**Drosophila melanogaster Protein vav (Vav)**

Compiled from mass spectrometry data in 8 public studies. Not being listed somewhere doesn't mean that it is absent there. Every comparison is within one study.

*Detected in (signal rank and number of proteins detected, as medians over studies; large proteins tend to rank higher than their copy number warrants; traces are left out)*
* prepupa	#1600 of 6900 (1 study)
* head	#1700 of 5800 (2 studies, 550 to 2800)
* larva	#2100 of 5100 (2 studies, 1500 to 2700)
* testis	#3100 of 5700 (1 study)
* S2R+ cells	#2800 of 4200 (1 study)

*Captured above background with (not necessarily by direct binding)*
* detour:GFP pull-down vs GFP alone — anti-GFP pull-downs from Drosophila S2 cells vs anti-GFP pull-downs from Drosophila S2 cells expressing GFP — quantified only in detour:GFP (n=3)
* Cmb:GFP with GFP nanobody-TurboID vs flies without Cmb:GFP — streptavidin pull-downs from testes lysates of Drosophila expressing GFP nanobody-TurboID — 7.4x (n=3)